Homo sapiens PCK2 Phosphoenolpyruvate carboxykinase [GTP], mitochondrial (entries 1 to 268 of 1075)

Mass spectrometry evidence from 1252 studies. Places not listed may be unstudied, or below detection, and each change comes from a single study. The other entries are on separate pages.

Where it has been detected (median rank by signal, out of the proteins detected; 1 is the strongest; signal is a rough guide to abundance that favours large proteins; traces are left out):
- jejunal enterocytes	rank 13 of 6200 (1 study)
- jejunal mucosa	rank 14 of 6400 (1 study)
- kidney tubulointerstitium	rank 24 of 6800 (1 study)
- small intestine epithelium	rank 12 of 890 (1 study)
- hepatocytes	rank 26 of 3500 (7 studies, 19 to 60)
- kidney tubules	rank 42 of 5000 (1 study)
- primary hepatocytes	rank 44 of 4900 (3 studies, 24 to 51)
- kidney cortex	rank 46 of 4600 (2 studies, 19 to 73)
- liver	rank 49 of 4700 (21 studies, middle half 25 to 84)
- kidney	rank 40 of 2700 (10 studies, middle half 32 to 50)
- tubulointerstitium	rank 29 of 1300 (1 study)
- HepAD38 cells	rank 62 of 4400 (1 study)
- hepatocyte spheroids	rank 56 of 3200 (3 studies, 33 to 74)
- ileal surface epithelium	rank 33 of 1100 (1 study)
- liver spheroids	rank 71 of 3700 (2 studies, 41 to 100)
- D283 Med cells	rank 130 of 9600 (1 study)
- C3A cells	rank 86 of 3400 (1 study)
- ileum	rank 97 of 3500 (1 study)
- VL-17A cells	rank 150 of 6100 (1 study)
- terminal ileum	rank 76 of 1500 (1 study)
- metastatic pancreatic ductal adenocarcinoma tumor	rank 180 of 7000 (1 study)
- LNCaP cells	rank 160 of 5000 (8 studies, middle half 68 to 230)
- HepaRG cells	rank 110 of 2200 (3 studies, 40 to 160)
- HBLAK cells	rank 120 of 2400 (1 study)
- induced hepatocytes	rank 190 of 5900 (1 study)
- duodenum	rank 94 of 1300 (2 studies, 68 to 120)
- HepG2 cells	rank 220 of 5800 (21 studies, middle half 83 to 350)
- exocrine pancreas	rank 220 of 5800 (2 studies, 130 to 310)
- liver microtissues	rank 110 of 1300 (1 study)
- NCI-H929 cells	rank 270 of 8500 (1 study)
- Capan-2 cells	rank 210 of 4900 (1 study)
- SW1463 cells	rank 280 of 8600 (1 study)
- pancreas	rank 210 of 4500 (5 studies, 110 to 1200)
- hepatocyte-like cells	rank 180 of 3300 (1 study)
- patient-derived tumoroids	rank 270 of 6600 (1 study)
- urothelial cells (Homo sapiens with BK polyomavirus)	rank 300 of 7500 (1 study)
- urothelial cells	rank 300 of 7500 (1 study)
- bone marrow mesenchymal stromal cells	rank 250 of 4800 (2 studies, 180 to 320)
- COR-L24 cells	rank 340 of 8500 (1 study)
- NCI-H660 cells	rank 390 of 9500 (1 study)
- iPSC-derived macrophages	rank 270 of 4500 (4 studies, 130 to 390)
- H4 cells	rank 300 of 5100 (1 study)
- liver metastasis	rank 360 of 7000 (1 study)
- colon goblet cells	rank 350 of 6800 (1 study)
- LS180 cells	rank 440 of 11000 (1 study)
- A2780 cells	rank 370 of 7300 (3 studies, 290 to 750)
- prostate cancer cells	rank 370 of 7100 (3 studies, 120 to 880)
- SaOS-2 cells	rank 380 of 7000 (1 study)
- Hs 578T cells	rank 340 of 5800 (1 study)
- choroid plexus organoids	rank 360 of 6300 (1 study)
- HFFF-TERT fibroblasts (Homo sapiens with Human betaherpesvirus 5)	rank 380 of 7000 (2 studies, 230 to 540)
- UPMD2 cells	rank 260 of 3200 (1 study)
- intestinal organoid monolayers (Homo sapiens with microbial community)	rank 380 of 6300 (1 study)
- colorectal cancer organoids	rank 380 of 6200 (3 studies, 360 to 1300)
- colorectal adenoma	rank 360 of 5200 (2 studies, 250 to 470)
- T2 cells	rank 350 of 4700 (1 study)
- SW1990 cells	rank 430 of 7000 (1 study)
- SGBS preadipocytes	rank 270 of 2600 (1 study)
- RC-K8 cells	rank 490 of 7800 (1 study)
- KMS-34 cells	rank 380 of 4700 (1 study)
- pancreatic neuroendocrine neoplasm	rank 470 of 7000 (1 study)
- MKL-1 cells (Homo sapiens with Merkel cell polyomavirus)	rank 360 of 3900 (1 study)
- intestine	rank 280 of 2400 (2 studies, 240 to 310)
- 1411H cells	rank 260 of 2100 (1 study)
- proximal tubular epithelial cells	rank 460 of 6400 (1 study)
- MCF7 and T47D cells	rank 500 of 7400 (1 study)
- N/TERT-1 keratinocytes	rank 500 of 6900 (1 study)
- stem cell-derived cerebral organoids	rank 460 of 5600 (1 study)
- monocyte-derived macrophages	rank 380 of 3900 (10 studies, middle half 300 to 660)
- Ramos cells	rank 470 of 5500 (4 studies, 410 to 840)
- jejunal enteroids	rank 520 of 6700 (1 study)
- ACH-3P cells	rank 330 of 2600 (1 study)
- LS1034 cells	rank 580 of 7900 (1 study)
- WaGa cells (Homo sapiens with Merkel cell polyomavirus)	rank 430 of 4200 (1 study)
- cervical squamous cell carcinoma cells	rank 530 of 6300 (1 study)
- induced neurons	rank 510 of 5900 (5 studies, 480 to 1200)
- mesangial cells	rank 560 of 6800 (1 study)
- HFFF2 cells	rank 560 of 6700 (1 study)
- hepatic stellate cells	rank 560 of 6400 (1 study)
- Huh7 cells (Homo sapiens with MERS coronavirus)	rank 580 of 6900 (1 study)
- iPSC-derived endothelial cells	rank 570 of 6700 (1 study)
- chronic lymphocytic leukemia cells	rank 430 of 3800 (3 studies, 350 to 670)
- microglia	rank 600 of 7200 (1 study)
- HFFF2 cells (Homo sapiens with Human betaherpesvirus 5)	rank 580 of 6800 (1 study)
- NCH82 cells	rank 360 of 2600 (1 study)
- 92-1 cells	rank 390 of 2900 (1 study)
- fibroblasts (Homo sapiens with human cytomegalovirus)	rank 590 of 6600 (1 study)
- transplanted colon organoids	rank 500 of 4700 (1 study)
- colon mucosa	rank 460 of 3700 (4 studies, 350 to 500)
- HFF cells infected with parasites (Toxoplasma gondii with Homo sapiens)	rank 480 of 4000 (1 study)
- colon	rank 490 of 4300 (9 studies, middle half 410 to 700)
- olfactory neuroepithelial cells	rank 420 of 2900 (1 study)
- MDA-MB-468 cells	rank 610 of 6200 (4 studies, 520 to 710)
- cancer cell lines	rank 670 of 6900 (2 studies, 290 to 1000)
- lymphoblastoid cells	rank 480 of 3600 (2 studies, 430 to 530)
- enteroids	rank 640 of 6300 (1 study)
- colon organoids	rank 590 of 5400 (2 studies, 570 to 610)
- A549 cells (Homo sapiens with Simian adenovirus Y25 with Severe acute respiratory syndrome coronavirus 2)	rank 640 of 6400 (1 study)
- Caco-2 cells	rank 570 of 4900 (6 studies, 310 to 1600)
- mammary xenograft tumor (Homo sapiens with Mus musculus)	rank 740 of 8100 (1 study)
- cultured cancer cells	rank 750 of 8300 (1 study)
- differentiated neural progenitor cells	rank 630 of 5900 (1 study)
- skin tumor	rank 670 of 6500 (1 study)
- glomeruli	rank 360 of 1900 (3 studies, 210 to 390)
- synovial fibroblasts	rank 660 of 6000 (1 study)
- astrocytes (Homo sapiens with Human immunodeficiency virus 1 with Severe acute respiratory syndrome coronavirus 2)	rank 640 of 5600 (1 study)
- A549-hACE2 cells (Homo sapiens with Severe acute respiratory syndrome coronavirus 2)	rank 700 of 6700 (1 study)
- OE19 cells	rank 480 of 3200 (1 study)
- A549-hACE2 cells	rank 700 of 6700 (1 study)
- pancreatic islets	rank 590 of 4700 (3 studies, 240 to 910)
- renal proximal tubular epithelial cells	rank 750 of 7500 (1 study)
- HCA2 fibroblasts	rank 380 of 2000 (1 study)
- 451Lu cells	rank 540 of 4000 (1 study)
- intervertebral disc (Homo sapiens with Mycobacterium tuberculosis)	rank 320 of 1400 (1 study)
- pancreatic duct-like organoids	rank 620 of 5200 (2 studies, 480 to 770)
- acute myeloid leukemia cells	rank 580 of 4300 (1 study)
- PeTa cells	rank 540 of 3700 (1 study)
- macrophages	rank 540 of 3600 (2 studies, 150 to 930)
- iPSC-derived microglia	rank 620 of 4800 (4 studies, 180 to 1100)
- VM-Cub-1 cells	rank 440 of 2400 (1 study)
- Huh7 cells (Homo sapiens with SARS coronavirus)	rank 730 of 6500 (1 study)
- TT cells	rank 820 of 8100 (1 study)
- pancreatic cancer cells	rank 720 of 6300 (3 studies, 89 to 2800)
- SU.86.86 cells	rank 810 of 7900 (1 study)
- low-grade serous ovarian carcinoma cell lines	rank 680 of 5500 (1 study)
- bladder cancer cell lines	rank 640 of 4900 (1 study)
- PSN1 cells	rank 870 of 8900 (1 study)
- Hep3B2.1-7 cells	rank 750 of 6600 (1 study)
- 22Rv1 cells	rank 660 of 5100 (9 studies, middle half 470 to 1800)
- renal proximal tubular epithelial cells (Homo sapiens with BK polyomavirus)	rank 810 of 7500 (1 study)
- Huh7 cells (Homo sapiens with Severe acute respiratory syndrome coronavirus 2)	rank 720 of 5900 (2 studies, 720 to 730)
- glomerulus	rank 380 of 1600 (6 studies, 150 to 880)
- bone marrow stromal stem cells	rank 570 of 3700 (1 study)
- Kasumi-1 cells	rank 640 of 4500 (3 studies, 400 to 650)
- pleura	rank 710 of 5500 (1 study)
- KBM-7 cells	rank 840 of 7500 (1 study)
- gastric cancer cell lines	rank 840 of 7500 (1 study)
- BT-474 cells	rank 750 of 5800 (4 studies, 130 to 1000)
- HSMM-C3 cells	rank 630 of 4100 (1 study)
- NCI-H292 cells	rank 440 of 2000 (1 study)
- CD4+ CAR-T cells	rank 700 of 5100 (1 study)
- exocrine pancreas parenchyma	rank 490 of 2500 (1 study)
- Caco-2 cells (Homo sapiens with Severe acute respiratory syndrome coronavirus 2)	rank 700 of 5100 (4 studies, 390 to 1600)
- colorectal tumor	rank 630 of 4000 (5 studies, 360 to 1300)
- RPMI-8226 cells	rank 790 of 6200 (2 studies, 480 to 1100)
- MCF7 cells	rank 650 of 4200 (35 studies, middle half 470 to 830)
- astrocytes (Homo sapiens with Severe acute respiratory syndrome coronavirus 2)	rank 750 of 5600 (1 study)
- MCF7-TR cells	rank 360 of 1300 (1 study)
- brown adipocytes	rank 560 of 3100 (1 study)
- embryonic stem cells	rank 860 of 7100 (6 studies, 660 to 980)
- HFFF-TERT fibroblasts (Homo sapiens with human cytomegalovirus)	rank 780 of 5800 (1 study)
- intestinal epithelial cell monolayers	rank 760 of 5500 (1 study)
- iPSC-derived cardiac cells	rank 850 of 6800 (1 study)
- naive pluripotent stem cells	rank 680 of 4300 (1 study)
- HaCaT cells	rank 720 of 4900 (6 studies, 400 to 2000)
- bone marrow plasma cells	rank 730 of 4900 (2 studies, 480 to 980)
- HFFF-TERT fibroblasts	rank 860 of 6900 (2 studies, 570 to 1200)
- bronchoalveolar lavage fluid	rank 700 of 4600 (1 study)
- AMO-1 cells	rank 660 of 3900 (2 studies, 540 to 780)
- OCI-Ly1 cells	rank 940 of 7900 (1 study)
- nasal mucosa	rank 660 of 4000 (1 study)
- SUIT-2.028 cells	rank 450 of 1700 (1 study)
- H441 cells	rank 940 of 7600 (3 studies, 600 to 1800)
- giant cell tumor of bone cells	rank 910 of 7000 (1 study)
- SiHa cells (Homo sapiens with Human papillomavirus type 16)	rank 680 of 3900 (1 study)
- NALM-6 cells	rank 980 of 8100 (1 study)
- induced pluripotent stem cells	rank 930 of 7200 (19 studies, middle half 720 to 1100)
- mature monocyte-derived dendritic cells	rank 680 of 3800 (1 study)
- U1 cells (Homo sapiens with Human immunodeficiency virus 1)	rank 890 of 6400 (1 study)
- synovial membrane	rank 920 of 7000 (1 study)
- NCI-H23 cells	rank 830 of 5400 (2 studies, 540 to 1100)
- HD-MB03 cells	rank 740 of 4300 (2 studies, 580 to 900)
- breast tumor	rank 680 of 3700 (8 studies, middle half 580 to 720)
- ME-1 cells	rank 860 of 5800 (1 study)
- MDA-MB-415 cells	rank 720 of 4000 (1 study)
- HFFF-TERT fibroblasts (Homo sapiens with Vaccinia virus)	rank 940 of 6900 (2 studies, 650 to 1200)
- LNCaP-abl cells	rank 490 of 1900 (1 study)
- CaOV3 cells	rank 810 of 5000 (1 study)
- RT-112 cells	rank 580 of 2600 (1 study)
- OV231 cells	rank 960 of 7200 (1 study)
- mesenchymal stem cells	rank 790 of 4800 (4 studies, 290 to 1400)
- LS174T cells	rank 790 of 4700 (2 studies, 750 to 820)
- AsPC-1 cells	rank 720 of 4000 (3 studies, 700 to 1400)
- fibroblasts (Homo sapiens with Human betaherpesvirus 5)	rank 950 of 6900 (1 study)
- bone marrow stromal cells	rank 610 of 2800 (2 studies, 370 to 850)
- astrocytes	rank 730 of 4000 (2 studies, 710 to 740)
- MIA PaCa-2 cells	rank 830 of 5200 (12 studies, middle half 480 to 950)
- RS4;11 cells	rank 880 of 5800 (1 study)
- KM12C cells	rank 950 of 6800 (1 study)
- NB1 cells	rank 1100 of 8300 (2 studies, 750 to 1400)
- breast	rank 890 of 5900 (3 studies, 530 to 1900)
- H4 neuroglioma cells	rank 680 of 3500 (1 study)
- coronary artery smooth muscle cells	rank 700 of 3600 (2 studies, 580 to 820)
- ERα-CALUX cells	rank 800 of 4700 (1 study)
- organotypic epidermis	rank 960 of 6700 (1 study)
- HCC1937 cells	rank 750 of 4100 (1 study)
- tumor-associated macrophages	rank 800 of 4700 (2 studies, 360 to 1200)
- valve interstitial cells	rank 1000 of 7600 (1 study)
- KG-1 cells	rank 930 of 6000 (1 study)
- tumor	rank 960 of 6200 (1 study)
- iPSC-derived neurons	rank 1000 of 6800 (6 studies, 640 to 2100)
- BT-20 cells	rank 950 of 6000 (2 studies, 810 to 1100)
- NUGC-4 cells	rank 590 of 2300 (1 study)
- myospheres	rank 610 of 2500 (1 study)
- MDA-MB-231-LM2 cells	rank 920 of 5600 (1 study)
- AML blasts	rank 940 of 5800 (2 studies, 530 to 1300)
- monocytes (Homo sapiens with Zika virus)	rank 660 of 2800 (1 study)
- skin fibroblasts	rank 800 of 4100 (7 studies, 380 to 2300)
- intervertebral disc	rank 470 of 1400 (1 study)
- iPS cells	rank 750 of 3400 (5 studies, 520 to 1200)
- imBMEP-A cells	rank 770 of 3500 (1 study)
- dermal fibroblasts	rank 950 of 5300 (10 studies, middle half 740 to 1300)
- urothelial tumoroids	rank 810 of 3800 (1 study)
- limbal epithelial stem cells	rank 840 of 4100 (1 study)
- OCI-AML2 cells	rank 950 of 5200 (2 studies, 460 to 1400)
- adipocytes	rank 800 of 3700 (2 studies, 730 to 870)
- thyroid gland	rank 830 of 4000 (3 studies, 790 to 830)
- RMG-1 cells	rank 660 of 2500 (1 study)
- HK-2 cells	rank 900 of 4600 (2 studies, 490 to 1300)
- DLD-1 cells	rank 900 of 4600 (7 studies, 190 to 1200)
- rectal cancer	rank 840 of 4000 (1 study)
- meibomian gland carcinoma cells	rank 810 of 3800 (1 study)
- cancer-associated fibroblasts	rank 1100 of 6700 (2 studies, 520 to 1700)
- A431/CCKBR cells	rank 780 of 3500 (1 study)
- naive B cells	rank 760 of 3300 (2 studies, 640 to 890)
- pancreatic tumor	rank 1200 of 8200 (2 studies, 940 to 1500)
- Caki-1 cells	rank 630 of 2200 (1 study)
- endometrium	rank 840 of 4000 (1 study)
- Huh7 cells	rank 1100 of 7300 (10 studies, middle half 710 to 1800)
- gastric tumor tissue	rank 520 of 1500 (1 study)
- luminal progenitor cells	rank 1000 of 5800 (1 study)
- fibroblasts (Homo sapiens with Murine respirovirus)	rank 1200 of 7300 (1 study)
- BE(2)-C cells	rank 1000 of 5400 (2 studies, 330 to 1700)
- pancreatic stellate cells	rank 720 of 2800 (2 studies, 660 to 780)
- HPAF-II cells	rank 850 of 3800 (2 studies, 610 to 1100)
- BT12 cells	rank 670 of 2400 (1 study)
- BJ-5ta cells	rank 1100 of 6400 (1 study)
- pheochromocytoma cells	rank 840 of 3600 (1 study)
- LNCaP AI cells	rank 1100 of 6700 (1 study)
- ML-2 cells	rank 1100 of 5800 (1 study)
- HLE-B3 cells	rank 950 of 4600 (1 study)
- lung tumor	rank 960 of 4700 (5 studies, 870 to 1200)
- lymphoma cell lines	rank 1300 of 9100 (1 study)
- proximal colon	rank 560 of 1600 (1 study)
- distal colon	rank 560 of 1600 (1 study)
- SD-1 cells	rank 1100 of 5700 (1 study)
- HAP1 cells	rank 1200 of 7100 (11 studies, middle half 1000 to 1900)
- mature monocyte-derived dendritic cells (Homo sapiens with human herpesvirus 2)	rank 880 of 3800 (1 study)
- HL-60 cells	rank 1100 of 5700 (3 studies, 960 to 1500)
- AML cells	rank 1100 of 5800 (4 studies, 680 to 1600)
- SK-N-BE(2) cells	rank 1200 of 6600 (2 studies, 1100 to 1200)
- craniopharyngioma	rank 860 of 3600 (1 study)
- monocyte-derived mature dendritic cells	rank 890 of 3900 (1 study)
- mature monocyte-derived dendritic cells (Homo sapiens with human herpesvirus 1)	rank 880 of 3800 (1 study)
- sonicate fluid	rank 750 of 2700 (1 study)
- HMC3 cells	rank 1300 of 8100 (2 studies, 890 to 1700)
- SNU-C5 cells (Homo sapiens with Escherichia coli)	rank 1400 of 9100 (1 study)
- kidney tubular epithelial cells	rank 1400 of 9200 (1 study)
- SCC-25 cells	rank 820 of 3300 (1 study)
- H460 cells	rank 1000 of 4800 (2 studies, 560 to 1400)
- DKFZ-BT40 cells	rank 1100 of 5600 (1 study)
- RH36 cells	rank 940 of 4300 (1 study)
- ovarian clear cell carcinoma cells	rank 1100 of 6100 (1 study)
- ascending colon	rank 690 of 2300 (1 study)
- SW620 cells	rank 1200 of 6500 (5 studies, 740 to 1700)
- CD8+ CAR-T cells	rank 1200 of 6400 (1 study)
- ChiPS4 cells	rank 900 of 3900 (1 study)
- fibroblasts	rank 1100 of 5700 (6 studies, 540 to 1300)